**PP_3806 Hydrolase, isochorismatase family, Pseudomonas putida**

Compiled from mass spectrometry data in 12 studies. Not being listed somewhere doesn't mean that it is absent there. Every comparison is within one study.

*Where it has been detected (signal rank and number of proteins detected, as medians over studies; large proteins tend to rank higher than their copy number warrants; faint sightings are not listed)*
cultured cells | rank 1200 of 2000 (12 studies, middle half 1100 to 1300)

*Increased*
gacA E197K and fabB L77P double mutant vs parental strain, both grown in 100 mM acetate, in genome-reduced Pseudomonas putida KT2440 SEM1.4 cells grown on acetate minimal medium: 1.8-fold (n=4)

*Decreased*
glucose with acetate vs glucose alone, in Pseudomonas putida KT2440 wild-type strain cultures: 2.7-fold (n=3)
CRISPRi PP_0368+PP_0528+PP_0812 vs control strain, in Pseudomonas putida KT2440 CRISPRi strains engineered for isoprenol production: 1.9-fold (n=3)
CRISPRi PP_0812+PP_0813 vs control strain, in Pseudomonas putida KT2440 CRISPRi strains engineered for isoprenol production: 2.3-fold (n=3)
0.5 uM PQQ vs DMSO, start-phase culture, in Pseudomonas putida KT2440 cells: 1.8-fold (n=4)